## Total lysate proteome of human HEK293 cells expressing USP30-APEX2 after proximity labelling under CCCP (1 to 256 of 6414)

HEK293 cells expressing a USP30–APEX2 fusion were treated with the mitochondrial uncoupler CCCP and DMSO vehicle for 5.5 hours. The cells then underwent APEX2 proximity labelling, in which the peroxidase briefly biotinylates proteins near USP30 at the mitochondrial outer membrane. A small portion of the whole lysate was kept before streptavidin enrichment, so this sample shows the total cellular proteome after labelling rather than the biotinylated fraction.

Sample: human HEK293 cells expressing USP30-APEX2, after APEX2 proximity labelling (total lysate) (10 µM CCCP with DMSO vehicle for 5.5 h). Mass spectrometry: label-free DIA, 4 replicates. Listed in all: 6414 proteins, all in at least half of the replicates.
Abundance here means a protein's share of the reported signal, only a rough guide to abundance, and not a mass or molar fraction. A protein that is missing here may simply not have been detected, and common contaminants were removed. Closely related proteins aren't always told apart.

| symbol | description | share (%) |
| --- | --- | --- |
| H2BC12 | Histone H2B type 1-K | 4.5 |
| H2AX | Histone H2AX | 3.8 |
| H4C1 | Histone H4 | 2.9 |
| H3-7 | Histone H3-7 | 2.8 |
| EEF1A2 | Elongation factor 1-alpha 2 | 2.3 |
| H1-2 | Histone H1.2 | 1.7 |
| H2AC7 | Histone H2A type 1-D | 1.7 |
| GAPDH | Glyceraldehyde-3-phosphate dehydrogenase | 1.4 |
| ACTB | Actin, cytoplasmic 1 | 1.2 |
| TUBA1A | Tubulin alpha-1A chain | 1.2 |
| TUBA4A | Tubulin alpha-4A chain | 0.81 |
| HSP90AB1 | Heat shock protein HSP 90-beta | 0.79 |
| EEF1A1/EEF1A1P5 | Elongation factor 1-alpha 1 | 0.71 |
| HSPA1A/HSPA1B | Heat shock 70 kDa protein 1A | 0.66 |
| HSPA8 | Heat shock cognate 71 kDa protein | 0.61 |
| ENO1 | Alpha-enolase | 0.6 |
| TUBB | Tubulin beta chain | 0.5 |
| RAN | GTP-binding nuclear protein Ran | 0.49 |
| LDHB | L-lactate dehydrogenase B chain | 0.47 |
| PTMA | Prothymosin alpha | 0.46 |
| PKM | Pyruvate kinase PKM | 0.43 |
| PRDX1 | Peroxiredoxin-1 | 0.43 |
| H3-3A | Histone H3.3 | 0.42 |
| EEF2 | Elongation factor 2 | 0.41 |
| HSPA6 | Heat shock 70 kDa protein 6 | 0.4 |
| ALDOA | Fructose-bisphosphate aldolase A | 0.4 |
| YWHAE | 14-3-3 protein epsilon | 0.38 |
| LDHA | L-lactate dehydrogenase A chain | 0.36 |
| HSPA1L | Heat shock 70 kDa protein 1-like | 0.36 |
| HSPD1 | 60 kDa heat shock protein, mitochondrial | 0.36 |
| PFN1 | Profilin-1 | 0.35 |
| EIF5A | Eukaryotic translation initiation factor 5A-1 | 0.32 |
| HNRNPA2B1 | Heterogeneous nuclear ribonucleoproteins A2/B1 | 0.32 |
| HSPE1 | 10 kDa heat shock protein, mitochondrial | 0.3 |
| TPI1 | Triosephosphate isomerase | 0.28 |
| EIF4A1 | Eukaryotic initiation factor 4A-I | 0.27 |
| PGK1 | Phosphoglycerate kinase 1 | 0.24 |
| SLC25A5 | ADP/ATP translocase 2 | 0.24 |
| HNRNPA1 | Heterogeneous nuclear ribonucleoprotein A1 | 0.24 |
| NME1 | Nucleoside diphosphate kinase A | 0.24 |
| PGAM1 | Phosphoglycerate mutase 1 | 0.23 |
| TUBB4A | Tubulin beta-4A chain | 0.22 |
| HNRNPC | Heterogeneous nuclear ribonucleoproteins C1/C2 | 0.22 |
| NPM1 | Nucleophosmin | 0.22 |
| ATP5F1A | ATP synthase F(1) complex subunit alpha, mitochondrial | 0.22 |
| SFPQ | Splicing factor, proline- and glutamine-rich | 0.21 |
| RPS8 | Small ribosomal subunit protein eS8 | 0.2 |
| HNRNPU | Heterogeneous nuclear ribonucleoprotein U | 0.2 |
| CCT8 | T-complex protein 1 subunit theta | 0.2 |
| RPL27A | Large ribosomal subunit protein uL15 | 0.19 |
| CKB | Creatine kinase B-type | 0.19 |
| RPL13 | Large ribosomal subunit protein eL13 | 0.19 |
| RPS25 | Small ribosomal subunit protein eS25 | 0.19 |
| NCL | Nucleolin | 0.19 |
| PARK7 | Parkinson disease protein 7 | 0.18 |
| RPS3A | Small ribosomal subunit protein eS1 | 0.18 |
| PRDX2 | Peroxiredoxin-2 | 0.18 |
| RPS6 | Small ribosomal subunit protein eS6 | 0.18 |
| RPS3 | Small ribosomal subunit protein uS3 | 0.18 |
| RPS4X | Small ribosomal subunit protein eS4, X isoform | 0.18 |
| RPS18 | Small ribosomal subunit protein uS13 | 0.17 |
| APRT | Adenine phosphoribosyltransferase | 0.17 |
| RPL11 | Large ribosomal subunit protein uL5 | 0.17 |
| H1-4 | Histone H1.4 | 0.17 |
| FAU | Ubiquitin-like FUBI-ribosomal protein eS30 fusion protein | 0.17 |
| PPIA | Peptidyl-prolyl cis-trans isomerase A | 0.17 |
| RACK1 | Small ribosomal subunit protein RACK1 | 0.16 |
| IGF2R | Cation-independent mannose-6-phosphate receptor | 0.16 |
| RPL34 | Large ribosomal subunit protein eL34 | 0.16 |
| RPS19 | Small ribosomal subunit protein eS19 | 0.16 |
| HNRNPK | Heterogeneous nuclear ribonucleoprotein K | 0.16 |
| RPL12 | Large ribosomal subunit protein uL11 | 0.16 |
| RPL8 | Large ribosomal subunit protein uL2 | 0.16 |
| RPSA | Small ribosomal subunit protein uS2 | 0.15 |
| RPL7A | Large ribosomal subunit protein eL8 | 0.15 |
| ATP5F1B | ATP synthase F(1) complex subunit beta, mitochondrial | 0.15 |
| CALM1/CALM2/CALM3 | Calmodulin-1 | 0.15 |
| HSP90B1 | Endoplasmin | 0.14 |
| RPS7 | Small ribosomal subunit protein eS7 | 0.14 |
| HNRNPD | Heterogeneous nuclear ribonucleoprotein D0 | 0.14 |
| HSP90AA1 | Heat shock protein HSP 90-alpha | 0.14 |
| PRDX3 | Thioredoxin-dependent peroxide reductase, mitochondrial | 0.14 |
| PEBP1 | Phosphatidylethanolamine-binding protein 1 | 0.14 |
| RPL14 | Large ribosomal subunit protein eL14 | 0.14 |
| RPL28 | Large ribosomal subunit protein eL28 | 0.14 |
| PCNA | Proliferating cell nuclear antigen | 0.14 |
| RPL35 | Large ribosomal subunit protein uL29 | 0.14 |
| CFL1 | Cofilin-1 | 0.13 |
| RPL19 | Large ribosomal subunit protein eL19 | 0.13 |
| SUMO2 | Small ubiquitin-related modifier 2 | 0.13 |
| RPS9 | Small ribosomal subunit protein uS4 | 0.13 |
| MDH2 | Malate dehydrogenase, mitochondrial | 0.13 |
| RPL23 | Large ribosomal subunit protein uL14 | 0.13 |
| RPS12 | Small ribosomal subunit protein eS12 | 0.13 |
| RPL7 | Large ribosomal subunit protein uL30 | 0.13 |
| YWHAZ | 14-3-3 protein zeta/delta | 0.13 |
| HUWE1 | E3 ubiquitin-protein ligase HUWE1 | 0.12 |
| RPL6 | Large ribosomal subunit protein eL6 | 0.12 |
| RPL4 | Large ribosomal subunit protein uL4 | 0.12 |
| RPS14 | Small ribosomal subunit protein uS11 | 0.12 |
| GSTP1 | Glutathione S-transferase P | 0.12 |
| TKT | Transketolase | 0.12 |
| RPS15A | Small ribosomal subunit protein uS8 | 0.12 |
| RPL22 | Large ribosomal subunit protein eL22 | 0.12 |
| RPS16 | Small ribosomal subunit protein uS9 | 0.12 |
| PDIA3 | Protein disulfide-isomerase A3 | 0.12 |
| UCHL1 | Ubiquitin carboxyl-terminal hydrolase isozyme L1 | 0.12 |
| PPIB | Peptidyl-prolyl cis-trans isomerase B | 0.12 |
| PLS3 | Plastin-3 | 0.12 |
| RPS2 | Small ribosomal subunit protein uS5 | 0.12 |
| HINT1 | Adenosine 5'-monophosphoramidase HINT1 | 0.12 |
| GSTO1 | Glutathione S-transferase omega-1 | 0.12 |
| RPS10 | Small ribosomal subunit protein eS10 | 0.11 |
| TUBB4B | Tubulin beta-4B chain | 0.11 |
| RPS11 | Small ribosomal subunit protein uS17 | 0.11 |
| PHB2 | Prohibitin-2 | 0.11 |
| PRDX6 | Peroxiredoxin-6 | 0.11 |
| XRCC6 | X-ray repair cross-complementing protein 6 | 0.11 |
| YWHAH | 14-3-3 protein eta | 0.11 |
| RPS28 | Small ribosomal subunit protein eS28 | 0.11 |
| HNRNPR | Heterogeneous nuclear ribonucleoprotein R | 0.11 |
| CCT4 | T-complex protein 1 subunit delta | 0.11 |
| RPL30 | Large ribosomal subunit protein eL30 | 0.11 |
| TALDO1 | Transaldolase | 0.11 |
| UBA1 | Ubiquitin-like modifier-activating enzyme 1 | 0.11 |
| RPL38 | Large ribosomal subunit protein eL38 | 0.11 |
| GPI | Glucose-6-phosphate isomerase | 0.11 |
| HNRNPH1 | Heterogeneous nuclear ribonucleoprotein H | 0.11 |
| RPLP2 | Large ribosomal subunit protein P2 | 0.11 |
| PHGDH | D-3-phosphoglycerate dehydrogenase | 0.11 |
| SRSF4 | Serine/arginine-rich splicing factor 4 | 0.11 |
| NASP | Nuclear autoantigenic sperm protein | 0.11 |
| HSPA9 | Stress-70 protein, mitochondrial | 0.11 |
| RPS13 | Small ribosomal subunit protein uS15 | 0.11 |
| TAGLN2 | Transgelin-2 | 0.11 |
| PA2G4 | Proliferation-associated protein 2G4 | 0.1 |
| CCT3 | T-complex protein 1 subunit gamma | 0.1 |
| TBCA | Tubulin-specific chaperone A | 0.1 |
| C1QBP | Complement component 1 Q subcomponent-binding protein, mitochondrial | 0.1 |
| MIF | Macrophage migration inhibitory factor | 0.1 |
| SRSF1 | Serine/arginine-rich splicing factor 1 | 0.1 |
| DDX5 | Probable ATP-dependent RNA helicase DDX5 | 0.1 |
| RPL10A | Large ribosomal subunit protein uL1 | 0.1 |
| PCBP2 | Poly(rC)-binding protein 2 | 0.1 |
| HNRNPM | Heterogeneous nuclear ribonucleoprotein M | 0.1 |
| RPL17 | Large ribosomal subunit protein uL22 | 0.1 |
| AHCY | Adenosylhomocysteinase | 0.099 |
| RPL26 | Large ribosomal subunit protein uL24 | 0.098 |
| YWHAB | 14-3-3 protein beta/alpha | 0.098 |
| RPL23A | Large ribosomal subunit protein uL23 | 0.098 |
| RPL18 | Large ribosomal subunit protein eL18 | 0.098 |
| GLRX3 | Glutaredoxin-3 | 0.097 |
| MDH1 | Malate dehydrogenase, cytoplasmic | 0.097 |
| RPL32 | Large ribosomal subunit protein eL32 | 0.097 |
| NME2 | Nucleoside diphosphate kinase B | 0.096 |
| H2AZ1/H2AZ2 | Histone H2A.Z | 0.095 |
| PABPC1 | Polyadenylate-binding protein 1 | 0.094 |
| RPL10 | Large ribosomal subunit protein uL16 | 0.094 |
| RPS20 | Small ribosomal subunit protein uS10 | 0.094 |
| NONO | Non-POU domain-containing octamer-binding protein | 0.093 |
| VIM | Vimentin | 0.093 |
| RPS23 | Small ribosomal subunit protein uS12 | 0.093 |
| RPL5 | Large ribosomal subunit protein uL18 | 0.092 |
| VDAC2 | Non-selective voltage-gated ion channel VDAC2 | 0.092 |
| PARP1 | Poly [ADP-ribose] polymerase 1 | 0.092 |
| RPLP0 | Large ribosomal subunit protein uL10 | 0.092 |
| FASN | Fatty acid synthase | 0.092 |
| ATP5MG | ATP synthase F(0) complex subunit g, mitochondrial | 0.092 |
| SRSF2 | Serine/arginine-rich splicing factor 2 | 0.09 |
| RPS5 | Small ribosomal subunit protein uS7 | 0.09 |
| SERBP1 | SERPINE1 mRNA-binding protein 1 | 0.089 |
| RPL35A | Large ribosomal subunit protein eL33 | 0.089 |
| ATP5MF | ATP synthase F(0) complex subunit f, mitochondrial | 0.089 |
| SNRPD3 | Small nuclear ribonucleoprotein Sm D3 | 0.088 |
| EEF1G | Elongation factor 1-gamma | 0.086 |
| RPL27 | Large ribosomal subunit protein eL27 | 0.086 |
| SOD1 | Superoxide dismutase [Cu-Zn] | 0.086 |
| RPL31 | Large ribosomal subunit protein eL31 | 0.086 |
| PGD | 6-phosphogluconate dehydrogenase, decarboxylating | 0.085 |
| HNRNPAB | Heterogeneous nuclear ribonucleoprotein A/B | 0.085 |
| STMN1 | Stathmin | 0.085 |
| SET | Protein SET | 0.084 |
| RPL9 | Large ribosomal subunit protein uL6 | 0.083 |
| MTHFD1 | C-1-tetrahydrofolate synthase, cytoplasmic | 0.083 |
| MSN | Moesin | 0.083 |
| CSE1L | Exportin-2 | 0.083 |
| VCP | Transitional endoplasmic reticulum ATPase | 0.081 |
| LMNB1 | Lamin-B1 | 0.081 |
| KPNB1 | Importin subunit beta-1 | 0.081 |
| RBMX | RNA-binding motif protein, X chromosome | 0.081 |
| GLO1 | Lactoylglutathione lyase | 0.081 |
| ANP32A | Acidic leucine-rich nuclear phosphoprotein 32 family member A | 0.08 |
| RPL3 | Large ribosomal subunit protein uL3 | 0.08 |
| PHB1 | Prohibitin 1 | 0.08 |
| SRSF7 | Serine/arginine-rich splicing factor 7 | 0.08 |
| TXN | Thioredoxin | 0.08 |
| CCT6A | T-complex protein 1 subunit zeta | 0.079 |
| TUFM | Elongation factor Tu, mitochondrial | 0.078 |
| POLD1 | DNA polymerase delta catalytic subunit | 0.078 |
| CCT2 | T-complex protein 1 subunit beta | 0.078 |
| SHMT2 | Serine hydroxymethyltransferase, mitochondrial | 0.078 |
| FKBP1A | Peptidyl-prolyl cis-trans isomerase FKBP1A | 0.078 |
| SNRPB | Small nuclear ribonucleoprotein-associated proteins B and B' | 0.077 |
| CANX | Calnexin | 0.077 |
| ILF2 | Interleukin enhancer-binding factor 2 | 0.077 |
| RPL29 | Large ribosomal subunit protein eL29 | 0.077 |
| NUDC | Nuclear migration protein nudC | 0.076 |
| CALR | Calreticulin | 0.076 |
| EIF3G | Eukaryotic translation initiation factor 3 subunit G | 0.075 |
| ILF3 | Interleukin enhancer-binding factor 3 | 0.074 |
| RPL36 | Large ribosomal subunit protein eL36 | 0.074 |
| SNRPE | Small nuclear ribonucleoprotein E | 0.074 |
| SRSF3 | Serine/arginine-rich splicing factor 3 | 0.073 |
| CYCS | Cytochrome c | 0.073 |
| HNRNPF | Heterogeneous nuclear ribonucleoprotein F | 0.072 |
| XRCC5 | X-ray repair cross-complementing protein 5 | 0.071 |
| RHOA | Transforming protein RhoA | 0.07 |
| PTBP1 | Polypyrimidine tract-binding protein 1 | 0.069 |
| PDIA4 | Protein disulfide-isomerase A4 | 0.069 |
| DDX39B | Spliceosome RNA helicase DDX39B | 0.069 |
| VDAC1 | Non-selective voltage-gated ion channel VDAC1 | 0.069 |
| EEF1B2 | Elongation factor 1-beta | 0.069 |
| MYH9 | Myosin-9 | 0.068 |
| YBX1 | Y-box-binding protein 1 | 0.068 |
| TCP1 | T-complex protein 1 subunit alpha | 0.068 |
| STIP1 | Stress-induced-phosphoprotein 1 | 0.067 |
| RANBP1 | Ran-specific GTPase-activating protein | 0.066 |
| TMA7 | Translation machinery-associated protein 7 | 0.066 |
| KATNA1 | Katanin p60 ATPase-containing subunit A1 | 0.066 |
| PAICS | Bifunctional phosphoribosylaminoimidazole carboxylase/phosphoribosylaminoimidazole succinocarboxamide synthetase | 0.066 |
| GANAB | Neutral alpha-glucosidase AB | 0.066 |
| HNRNPDL | Heterogeneous nuclear ribonucleoprotein D-like | 0.066 |
| IMPDH2 | Inosine-5'-monophosphate dehydrogenase 2 | 0.065 |
| HNRNPL | Heterogeneous nuclear ribonucleoprotein L | 0.064 |
| ARF1 | ADP-ribosylation factor 1 | 0.064 |
| ATP5MC2 | ATP synthase F(0) complex subunit C2, mitochondrial | 0.064 |
| KHSRP | Far upstream element-binding protein 2 | 0.063 |
| MACROH2A1 | Core histone macro-H2A.1 | 0.063 |
| TPM4 | Tropomyosin alpha-4 chain | 0.063 |
| PSMA1 | Proteasome subunit alpha type-1 | 0.063 |
| TUBB6 | Tubulin beta-6 chain | 0.063 |
| ANXA5 | Annexin A5 | 0.062 |
| SNRPD2 | Small nuclear ribonucleoprotein Sm D2 | 0.062 |
| GDI2 | Rab GDP dissociation inhibitor beta | 0.062 |
| KATNAL2 | Katanin p60 ATPase-containing subunit A-like 2 | 0.061 |
| COX5B | Cytochrome c oxidase subunit 5B, mitochondrial | 0.061 |
| GOT2 | Aspartate aminotransferase, mitochondrial | 0.06 |
| GRHPR | Glyoxylate reductase/hydroxypyruvate reductase | 0.06 |
| NAP1L1 | Nucleosome assembly protein 1-like 1 | 0.06 |
| CLTC | Clathrin heavy chain 1 | 0.06 |
| DHX9 | ATP-dependent RNA helicase A | 0.06 |
| SNRPD1 | Small nuclear ribonucleoprotein Sm D1 | 0.06 |
| FUS | RNA-binding protein FUS | 0.059 |
| KHDRBS1 | KH domain-containing, RNA-binding, signal transduction-associated protein 1 | 0.059 |
| RPS15 | Small ribosomal subunit protein uS19 | 0.059 |
| RPL15 | Large ribosomal subunit protein eL15 | 0.058 |

Core histones lead the list, followed by elongation factors, GAPDH, actin and tubulins, typical of a whole-cell lysate. Inducible heat-shock proteins HSPA1A/HSPA1B and HSPA6 also rank among the most abundant proteins, consistent with stress from the CCCP treatment.